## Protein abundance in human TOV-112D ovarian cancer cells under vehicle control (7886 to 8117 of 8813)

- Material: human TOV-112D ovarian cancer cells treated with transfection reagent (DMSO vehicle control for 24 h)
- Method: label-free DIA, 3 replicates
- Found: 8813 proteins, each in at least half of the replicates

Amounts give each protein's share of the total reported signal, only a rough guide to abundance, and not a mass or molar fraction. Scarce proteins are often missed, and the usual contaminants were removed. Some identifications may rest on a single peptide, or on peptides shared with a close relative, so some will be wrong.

7886. Gigaxonin (GAN)	2.8 ppm
7887. LINE-1 retrotransposable element ORF1 protein (L1RE1)	2.8 ppm
7888. Cysteine protease ATG4C (ATG4C)	2.8 ppm
7889. Stonin-1 (STON1)	2.8 ppm
7890. E3 ubiquitin-protein ligase RNF130 (RNF130)	2.8 ppm
7891. Pleckstrin homology domain-containing family A member 2 (PLEKHA2)	2.8 ppm
7892. Oncostatin-M-specific receptor subunit beta (OSMR)	2.8 ppm
7893. Peroxisomal targeting signal 2 receptor (PEX7)	2.8 ppm
7894. HIRA-interacting protein 3 (HIRIP3)	2.8 ppm
7895. Zinc finger protein GLIS2 (GLIS2)	2.8 ppm
7896. DEP domain-containing protein 7 (DEPDC7)	2.8 ppm
7897. Zinc finger protein 76 (ZNF76)	2.8 ppm
7898. Methyl-CpG-binding domain protein 4 (MBD4)	2.8 ppm
7899. Palmitoyltransferase ZDHHC9 (ZDHHC9)	2.8 ppm
7900. Oligophrenin-1 (OPHN1)	2.8 ppm
7901. Peroxisome proliferator-activated receptor gamma coactivator-related protein 1 (PPRC1)	2.8 ppm
7902. KICSTOR complex protein kaptin (KPTN)	2.8 ppm
7903. Protein adenylyltransferase FICD (FICD)	2.8 ppm
7904. Phospholysine phosphohistidine inorganic pyrophosphate phosphatase (LHPP)	2.8 ppm
7905. Protein WWC3 (WWC3)	2.8 ppm
7906. Ubiquitin carboxyl-terminal hydrolase MINDY-2 (MINDY2)	2.8 ppm
7907. cGMP-inhibited 3',5'-cyclic phosphodiesterase 3A (PDE3A)	2.8 ppm
7908. LYR motif-containing protein 1 (LYRM1)	2.8 ppm
7909. Dynamin-binding protein (DNMBP)	2.8 ppm
7910. Choline transporter-like protein 2 (SLC44A2)	2.8 ppm
7911. Alpha-tocopherol transfer protein (TTPA)	2.8 ppm
7912. RILP-like protein 2 (RILPL2)	2.8 ppm
7913. Prostate tumor-overexpressed gene 1 protein (PTOV1)	2.8 ppm
7914. Small integral membrane protein 15 (SMIM15)	2.8 ppm
7915. F-box only protein 38 (FBXO38)	2.8 ppm
7916. Protein THEMIS2 (THEMIS2)	2.8 ppm
7917. Kinesin-like protein KIF13A (KIF13A)	2.8 ppm
7918. Myocyte-specific enhancer factor 2A (MEF2A)	2.8 ppm
7919. Interferon-related developmental regulator 1 (IFRD1)	2.8 ppm
7920. Serine/threonine-protein kinase ULK1 (ULK1)	2.8 ppm
7921. RCC1 and BTB domain-containing protein 2 (RCBTB2)	2.8 ppm
7922. Protein shisa-4 (SHISA4)	2.8 ppm
7923. E3 ubiquitin-protein ligase TM129 (TMEM129)	2.8 ppm
7924. Beta-1,4-galactosyltransferase 4 (B4GALT4)	2.7 ppm
7925. Sestrin-2 (SESN2)	2.7 ppm
7926. Cytoplasmic polyadenylation element-binding protein 4 (CPEB4)	2.7 ppm
7927. BTB/POZ domain-containing protein KCTD7 (KCTD7)	2.7 ppm
7928. GDNF-inducible zinc finger protein 1 (GZF1)	2.7 ppm
7929. Zinc finger protein PLAGL2 (PLAGL2)	2.7 ppm
7930. Germ cell-less protein-like 1 (GMCL1)	2.7 ppm
7931. Zinc finger and BTB domain-containing protein 44 (ZBTB44)	2.7 ppm
7932. Cysteine-rich hydrophobic domain-containing protein 2 (CHIC2)	2.7 ppm
7933. PHD finger protein 19 (PHF19)	2.7 ppm
7934. Butyrophilin subfamily 3 member A3 (BTN3A3)	2.7 ppm
7935. Src kinase-associated phosphoprotein 2 (SKAP2)	2.7 ppm
7936. Period circadian protein homolog 3 (PER3)	2.7 ppm
7937. Angiomotin-like protein 2 (AMOTL2)	2.7 ppm
7938. Zinc finger protein 410 (ZNF410)	2.7 ppm
7939. E3 ubiquitin-protein ligase TRIM39 (TRIM39)	2.7 ppm
7940. Protein ELFN1 (ELFN1)	2.7 ppm
7941. Zinc finger CCCH domain-containing protein 6 (ZC3H6)	2.7 ppm
7942. Activin receptor type-2A (ACVR2A)	2.7 ppm
7943. Rho guanine nucleotide exchange factor 9 (ARHGEF9)	2.7 ppm
7944. Rap guanine nucleotide exchange factor 2 (RAPGEF2)	2.7 ppm
7945. Transcription elongation factor A protein 2 (TCEA2)	2.7 ppm
7946. Acetyl-coenzyme A synthetase 2-like, mitochondrial (ACSS1)	2.7 ppm
7947. Ski-like protein (SKIL)	2.7 ppm
7948. Ataxin-7-like protein 2 (ATXN7L2)	2.7 ppm
7949. Ataxin-1 (ATXN1)	2.7 ppm
7950. IQ domain-containing protein E (IQCE)	2.7 ppm
7951. Pre-B-cell leukemia transcription factor 3 (PBX3)	2.7 ppm
7952. Actin-related protein 3B (ACTR3B)	2.7 ppm
7953. Single-strand selective monofunctional uracil DNA glycosylase (SMUG1)	2.7 ppm
7954. E3 ubiquitin-protein ligase ZNRF1 (ZNRF1)	2.7 ppm
7955. PPP2R1A-PPP2R2A-interacting phosphatase regulator 1 (PABIR1)	2.7 ppm
7956. Serine/threonine-protein kinase WNK2 (WNK2)	2.7 ppm
7957. Protein phosphatase 1 regulatory subunit 16A (PPP1R16A)	2.7 ppm
7958. DNA annealing helicase and endonuclease ZRANB3 (ZRANB3)	2.7 ppm
7959. Interferon alpha/beta receptor 2 (IFNAR2)	2.7 ppm
7960. SCAN domain-containing protein 1 (SCAND1)	2.7 ppm
7961. Glutathione hydrolase 7 (GGT7)	2.7 ppm
7962. ADP-ribosylation factor-like protein 5B (ARL5B)	2.7 ppm
7963. Leptin receptor gene-related protein (LEPROT)	2.7 ppm
7964. Axin-1 (AXIN1)	2.7 ppm
7965. Protein salvador homolog 1 (SAV1)	2.6 ppm
7966. GEL complex subunit OPTI (RAB5IF)	2.6 ppm
7967. ATP-dependent RNA helicase DHX58 (DHX58)	2.6 ppm
7968. Protein mono-ADP-ribosyltransferase PARP16 (PARP16)	2.6 ppm
7969. SWI/SNF-related matrix-associated actin-dependent regulator of chromatin subfamily A member 4 (SMARCA4)	2.6 ppm
7970. Small membrane A-kinase anchor protein (C2orf88)	2.6 ppm
7971. Zinc finger and BTB domain-containing protein 14 (ZBTB14)	2.6 ppm
7972. Colorectal mutant cancer protein (MCC)	2.6 ppm
7973. Centrosomal protein of 162 kDa (CEP162)	2.6 ppm
7974. INO80 complex subunit D (INO80D)	2.6 ppm
7975. Reticulon-4 receptor-like 1 (RTN4RL1)	2.6 ppm
7976. La-related protein 6 (LARP6)	2.6 ppm
7977. Transcriptional regulator protein Pur-beta (PURB)	2.6 ppm
7978. Zinc finger protein 696 (ZNF696)	2.6 ppm
7979. O-phosphoseryl-tRNA(Sec) selenium transferase (SEPSECS)	2.6 ppm
7980. Nuclear receptor subfamily 4immunitygroup A member 1 (NR4A1)	2.6 ppm
7981. Protein ABHD14A (ABHD14A)	2.6 ppm
7982. Mitoferrin-2 (SLC25A28)	2.6 ppm
7983. Zinc finger protein 865 (ZNF865)	2.6 ppm
7984. Nuclear envelope phosphatase-regulatory subunit 1 (CNEP1R1)	2.6 ppm
7985. Protein FAM200C (FAM200C)	2.6 ppm
7986. Cell cycle checkpoint control protein RAD9A (RAD9A)	2.6 ppm
7987. 18S rRNA aminocarboxypropyltransferase (TSR3)	2.6 ppm
7988. Serine/threonine-protein kinase Nek4 (NEK4)	2.6 ppm
7989. Zinc finger protein 90 homolog (ZFP90)	2.6 ppm
7990. STEAP family member 1B (STEAP1B)	2.6 ppm
7991. Protein FAM185A (FAM185A)	2.6 ppm
7992. Zinc finger protein 64 (ZFP64)	2.6 ppm
7993. Protein Abitram (ABITRAM)	2.6 ppm
7994. RNA 5'-monophosphate methyltransferase (BCDIN3D)	2.6 ppm
7995. Zinc finger CCHC domain-containing protein 7 (ZCCHC7)	2.6 ppm
7996. Zinc finger BED domain-containing protein 6 (ZBED6)	2.6 ppm
7997. Zinc finger protein 131 (ZNF131)	2.6 ppm
7998. Ras and EF-hand domain-containing protein (RASEF)	2.6 ppm
7999. Vacuolar fusion protein MON1 homolog A (MON1A)	2.6 ppm
8000. G1/S-specific cyclin-D1 (CCND1)	2.6 ppm
8001. Tumor protein p73 (TP73)	2.6 ppm
8002. G protein-regulated inducer of neurite outgrowth 3 (GPRIN3)	2.6 ppm
8003. Cytochrome c oxidase assembly factor 8 (COA8)	2.6 ppm
8004. Zinc finger protein 239 (ZNF239)	2.6 ppm
8005. PH and SEC7 domain-containing protein 3 (PSD3)	2.6 ppm
8006. Histone acetyltransferase KAT6B (KAT6B)	2.6 ppm
8007. Tubulin polymerization-promoting protein (TPPP)	2.5 ppm
8008. Lysosomal amino acid transporter 1 homolog (SLC66A1)	2.5 ppm
8009. Transcription factor SOX-11 (SOX11/SOX4)	2.5 ppm
8010. Zinc finger protein 395 (ZNF395)	2.5 ppm
8011. E3 ubiquitin-protein ligase COP1 (COP1)	2.5 ppm
8012. Cilia- and flagella-associated protein 410 (CFAP410)	2.5 ppm
8013. Zinc finger protein 652 (ZNF652)	2.5 ppm
8014. Sesquipedalian-1 (PHETA1)	2.5 ppm
8015. E3 ubiquitin-protein ligase RNF217 (RNF217)	2.5 ppm
8016. Protein O-mannosyl-transferase TMEM260 (TMEM260)	2.5 ppm
8017. Protein phosphatase 1D (PPM1D)	2.5 ppm
8018. Acyl-CoA-binding domain-containing protein 7 (ACBD7)	2.5 ppm
8019. Forkhead box protein O3B (FOXO3B)	2.5 ppm
8020. Transmembrane protein 231 (TMEM231)	2.5 ppm
8021. Unconventional myosin-VI (MYO6)	2.5 ppm
8022. Sentrin-specific protease 7 (SENP7)	2.5 ppm
8023. Centriolin (CNTRL)	2.5 ppm
8024. BBSome complex member BBS2 (BBS2)	2.5 ppm
8025. Protein EURL homolog (EURL)	2.5 ppm
8026. Group XIIA secretory phospholipase A2 (PLA2G12A)	2.5 ppm
8027. Sodium/hydrogen exchanger 7 (SLC9A7)	2.5 ppm
8028. SMC5-SMC6 complex localization factor protein 2 (SLF2)	2.5 ppm
8029. Uncharacterized protein C2orf42 (C2orf42)	2.5 ppm
8030. Rab11 family-interacting protein 4 (RAB11FIP4)	2.5 ppm
8031. Sushi domain-containing protein 5 (SUSD5)	2.5 ppm
8032. Intraflagellar transport protein 52 homolog (IFT52)	2.5 ppm
8033. Histone acetyltransferase KAT6A (KAT6A)	2.5 ppm
8034. E3 ubiquitin-protein ligase RNF146 (RNF146)	2.5 ppm
8035. tRNA-queuosine alpha-mannosyltransferase (GTDC1)	2.5 ppm
8036. Zinc phosphodiesterase ELAC protein 1 (ELAC1)	2.5 ppm
8037. ATP synthase subunit C lysine N-methyltransferase (ATPSCKMT)	2.5 ppm
8038. Integrin alpha-3 (ITGA3)	2.5 ppm
8039. Tubulin polyglutamylase TTLL5 (TTLL5)	2.5 ppm
8040. Metalloendopeptidase OMA1, mitochondrial (OMA1)	2.5 ppm
8041. DNA-dependent metalloprotease SPRTN (SPRTN)	2.5 ppm
8042. SEC14 domain and spectrin repeat-containing protein 1 (SESTD1)	2.5 ppm
8043. Mitogen-activated protein kinase kinase kinase 12 (MAP3K12)	2.5 ppm
8044. Ras association domain-containing protein 7 (RASSF7)	2.5 ppm
8045. Protein phosphatase Slingshot homolog 1 (SSH1)	2.5 ppm
8046. Fanconi anemia group F protein (FANCF)	2.5 ppm
8047. Jerky protein homolog (JRK)	2.5 ppm
8048. CST complex subunit STN1 (STN1)	2.4 ppm
8049. Hairy/enhancer-of-split related with YRPW motif protein 1 (HEY1)	2.4 ppm
8050. HLA class I histocompatibility antigen, alpha chain F (HLA-F)	2.4 ppm
8051. DNA mismatch repair protein Mlh3 (MLH3)	2.4 ppm
8052. Thioredoxin domain-containing protein 11 (TXNDC11)	2.4 ppm
8053. Beclin 1-associated autophagy-related key regulator (ATG14)	2.4 ppm
8054. Protein LIAT1 (LIAT1)	2.4 ppm
8055. Thioredoxin reductase 3 (TXNRD3)	2.4 ppm
8056. DNA-binding protein RFX2 (RFX2)	2.4 ppm
8057. Transmembrane protein 161B (TMEM161B)	2.4 ppm
8058. Muscarinic acetylcholine receptor M3 (CHRM3)	2.4 ppm
8059. Iduronate 2-sulfatase (IDS)	2.4 ppm
8060. Partner and localizer of BRCA2 (PALB2)	2.4 ppm
8061. Tyrosine-protein kinase Fer (FER)	2.4 ppm
8062. R3H domain-containing protein 4 (R3HDM4)	2.4 ppm
8063. Telomerase protein component 1 (TEP1)	2.4 ppm
8064. Leucine rich adaptor protein 1 (LURAP1)	2.4 ppm
8065. Transmembrane protein 54 (TMEM54)	2.4 ppm
8066. Rho GTPase-activating protein SYDE2 (SYDE2)	2.4 ppm
8067. Zinc finger homeobox protein 2 (ZFHX2)	2.4 ppm
8068. Major facilitator superfamily domain-containing protein 12 (MFSD12)	2.4 ppm
8069. Galactose-1-phosphate uridylyltransferase (GALT)	2.4 ppm
8070. Mediator of RNA polymerase II transcription subunit 13-like (MED13L)	2.4 ppm
8071. Vitamin K-dependent protein S (PROS1)	2.4 ppm
8072. Dynein axonemal assembly factor 9 (DNAAF9)	2.4 ppm
8073. Calpain-15 (CAPN15)	2.4 ppm
8074. Sodium-driven chloride bicarbonate exchanger (SLC4A10)	2.4 ppm, seen in 2 of 3
8075. N(6)-adenine-specific methyltransferase METTL4 (METTL4)	2.4 ppm
8076. Palmitoyltransferase ZDHHC4 (ZDHHC4)	2.4 ppm
8077. GPI alpha-1,4-mannosyltransferase I, catalytic subunit (PIGM)	2.4 ppm
8078. Phospholipase A and acyltransferase 3 (PLAAT3)	2.4 ppm
8079. Protein HEXIM2 (HEXIM2)	2.4 ppm
8080. Diphthamide biosynthesis protein 3 (DPH3)	2.4 ppm
8081. TBC1 domain family member 8 (TBC1D8)	2.4 ppm
8082. Calsyntenin-3 (CLSTN3)	2.3 ppm
8083. DNA dC->dU-editing enzyme APOBEC-3D (APOBEC3D)	2.3 ppm
8084. DEP domain-containing protein 1B (DEPDC1B)	2.3 ppm
8085. Protein PTHB1 (BBS9)	2.3 ppm
8086. UPF0462 protein C4orf33 (C4orf33)	2.3 ppm
8087. Cadherin EGF LAG seven-pass G-type receptor 1 (CELSR1)	2.3 ppm
8088. Bromodomain and WD repeat-containing protein 1 (BRWD1)	2.3 ppm
8089. Armadillo repeat-containing X-linked protein 1 (ARMCX1)	2.3 ppm
8090. Zinc finger protein 780A (ZNF780A)	2.3 ppm
8091. Mitochondrial inner membrane protease subunit 2 (IMMP2L)	2.3 ppm
8092. Homeobox protein Hox-A5 (HOXA5)	2.3 ppm
8093. Stomatin-like protein 1 (STOML1)	2.3 ppm
8094. snRNA-activating protein complex subunit 1 (SNAPC1)	2.3 ppm
8095. Zinc finger protein 597 (ZNF597)	2.3 ppm
8096. Zinc finger protein 587 (ZNF587)	2.3 ppm, seen in 2 of 3
8097. Spindlin-2A (SPIN2A/SPIN2B)	2.3 ppm
8098. Coiled-coil domain-containing protein 126 (CCDC126)	2.3 ppm
8099. Peroxisomal membrane protein 2 (PXMP2)	2.3 ppm
8100. Low-density lipoprotein receptor-related protein 5 (LRP5)	2.3 ppm
8101. F-box only protein 10 (FBXO10)	2.3 ppm
8102. DNA-directed DNA/RNA polymerase mu (POLM)	2.3 ppm
8103. Keratin, type II cytoskeletal 7 (KRT7)	2.3 ppm, seen in 2 of 3
8104. Transcription initiation factor TFIID subunit 11 (TAF11)	2.3 ppm
8105. Transcription factor CP2-like protein 1 (TFCP2L1)	2.3 ppm, seen in 2 of 3
8106. Zinc finger protein 557 (ZNF557)	2.3 ppm
8107. Cell surface hyaluronidase CEMIP2 (CEMIP2)	2.3 ppm
8108. Zinc finger and BTB domain-containing protein 25 (ZBTB25)	2.3 ppm
8109. Rho-related GTP-binding protein RhoF (RHOF)	2.3 ppm
8110. TATA box-binding protein-associated factor RNA polymerase I subunit D (TAF1D)	2.3 ppm
8111. Solute carrier family 35 member C2 (SLC35C2)	2.3 ppm
8112. ATP synthase F(0) complex subunit j, mitochondrial (ATP5MJ)	2.3 ppm
8113. Calcium/calmodulin-dependent protein kinase type IV (CAMK4)	2.3 ppm
8114. Protein mono-ADP-ribosyltransferase PARP12 (PARP12)	2.3 ppm
8115. Protein CEBPZOS (CEBPZOS)	2.3 ppm, seen in 2 of 3
8116. Liprin-beta-2 (PPFIBP2)	2.3 ppm
8117. Phosphatidate phosphatase LPIN2 (LPIN2)	2.3 ppm